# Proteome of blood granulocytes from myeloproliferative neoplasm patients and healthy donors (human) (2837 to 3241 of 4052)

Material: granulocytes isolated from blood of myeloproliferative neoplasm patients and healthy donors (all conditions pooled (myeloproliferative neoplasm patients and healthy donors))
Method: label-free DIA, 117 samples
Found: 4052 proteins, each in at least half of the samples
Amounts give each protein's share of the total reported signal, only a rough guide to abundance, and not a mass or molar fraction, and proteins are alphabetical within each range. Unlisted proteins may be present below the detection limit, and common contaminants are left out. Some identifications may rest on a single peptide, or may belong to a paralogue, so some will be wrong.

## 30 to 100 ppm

AASDHPPT
ABHD10
ADO
AMDHD2
ANKRD13D
APH1B
APOH
ARAP2
ARHGAP30
ARL1
ARL11
ARL6IP1
ATP2B1
ATXN3
BCCIP
BCKDHA
BLOC1S1
BRMS1
BTF3L4
C1R
CARD6
CD33
CDV3
CEACAM3
CETP
CKAP5
CLASP1
CLEC16A
COMMD8
COQ8A
CPSF3
CPSF7
CRYZ
CSNK1A1
CTBP2
CYB5R2
CYP20A1
DENND4B
DHX38
DIS3
DPP4
DSTN
DYNLT1
ELOVL1
EML3
ETFDH
EXOC1
EXOC8
EXOSC6
EXOSC7
F5
FAAH
FAM120B
FHL1
FN3KRP
FPGT
FUCA2
GLRX5
GNG7
GRIPAP1
GSTM3
HNRNPLL
HSPB1
HYAL3
ICAM4
IDH3A
IGSF6
INTS7
ISOC2
ITIH4
JAGN1
JPT1
KIAA0040
LPIN2
LRRFIP2
LY75
LZIC
MBD1
MCM2
MFAP1
MON2
MSH2
MT-ND2
MTHFS
MTMR3
NADK2
NCAPG
NDUFA10
NDUFA11
NFKB2
NUBP1
NUP88
ORMDL3
OSBPL1A
P4HA1
PABPN1
PAFAH1B2
PARP1
PAXBP1
PBDC1
PCIF1
PIK3C3
PLEKHA2
PLG
PMVK
POLR2E
PON1
PPP1R21
PPP3R1
PRIM2
PSMG3
PTPRCAP
PUDP
RAB3GAP1
RDX
RHOF
RPS24
RXRA
SAMD9L
SCLY
SELP
SERPINA10
SERPIND1
SERPINE1
SERPING1
SHKBP1
SIGIRR
SLC25A12
SLC35F6
SMARCE1
SMU1
SPARC
SPTLC2
SQSTM1
SRSF11
STK24
STX4
TAF15
TBC1D2
TIGAR
TIMP2
TMC6
TMEM245
TMPPE
TNFSF13
TSC2
TUBGCP3
UBAC1
UBE2G1
UBL3
UBL5
UBXN1
UBXN6
UNC93B1
VIPAS39
VPS37B
VPS8
VRK3
ZPR1

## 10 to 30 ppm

ABCD1
ABHD11
ACIN1
ACOX3
ADD2
AGO2
AGO4
AGT
AHNAK2
APOE
APP
ARF1
ARFGAP2
ARMH3
ASMTL
ATG5
ATL2
ATM
AZGP1
BABAM1
BCL10
BCL2L13
C1QA
C4BPA
C9
C9orf72
CALCOCO2
CAPRIN1
CASP10
CBX5
CD9
CDC73
CFLAR
CHD1
CHKB
CHORDC1
CIAPIN1
CLN6
CMAS
CMPK2
COMMD1
COMMD6
CRACR2A
CREB1
CSF2RA
CSNK2A2
CSRP1
CTDP1
CUTA
CYCS
CYP51A1
DDRGK1
DDX21
DGAT1
DHX36
DNAJA4
DOK1
DRG2
DYM
EED
EEFSEC
EVL
F12
FBXO38
FBXO45
FGFR1OP2
FRG1
G3BP1
GABARAP
GAS7
GDAP2
GFOD1
GGA1
GGPS1
GID8
GIT2
GLIPR1
GRN
GSTZ1
GTF2I
GUK1
HACD4
HINT2
HMOX2
HSPBP1
IK
IKBIP
IKZF1
IL18R1
IMPACT
INHBA
INPP5K
INTS3
INTS5
ITCH
ITGB1
ITM2B
ITPK1
ITPR2
KNG1
KNTC1
KPNA4
KTN1
LAMTOR5
LANCL2
LETM1
LGALS9
LGALSL
LIPA
LMNA
LMTK2
LRRK1
LUC7L3
MACROH2A2
MBNL1
MCCC1
MCCC2
MCM3
MCM7
MED4
MGMT
MIA3
MPV17
MROH1
MTM1
MTOR
MYL9
MYO5A
NABP1
NAGA
NASP
NCBP3
NCEH1
NCK2
NDUFB6
NDUFC2
NDUFS5
NID1
NIF3L1
NISCH
NR2C2AP
NRBF2
NSL1
NSUN2
NUDCD1
NUDT19
NUP85
OAS2
OGFRL1
ORC2
OTULIN
OXR1
P2RY13
PABPC4
PATL1
PDAP1
PDCD5
PDLIM5
PFDN6
PI4KA
PIK3CB
PLTP
PNPLA2
PNPLA6
PPP1R12C
PPP1R18
PPP1R3D
PPP2R5E
PPP6R2
PROS1
PRPF38A
PSIP1
PSPH
PTAFR
PTGES2
RAB33A
RAB3GAP2
RAB44
RALGAPA2
RBBP9
RFC2
RNF20
RPS23
RPS29
RPS6KA2
RRAGA
RRBP1
RSAD2
SAMM50
SCFD2
SEC16A
SEL1L
SELENOO
SEPTIN1
SERBP1
SERPINA4
SERPINF2
SF3B4
SH3BP2
SIGLEC7
SLC12A6
SLC27A2
SLC40A1
SLC4A1AP
SMIM11A
SNAP29
SNX18
SORT1
SOWAHD
STRN3
SUCLG1
SUMF2
SUPT5H
SYNE3
TARM1
TBC1D1
TBL1XR1
TGOLN2
TLK2
TMEM120A
TNPO2
TOMM22
TRA2B
TRAF2
TRAPPC10
TRAPPC8
TREM1
TRNT1
TSFM
TTC1
TUBGCP2
U2SURP
UBXN7
UMPS
UPF3B
USP3
VCPIP1
VMP1
WASHC3
WWP2
XRCC1
YBX1
YOD1
YPEL5
ZC3H15
ZNF207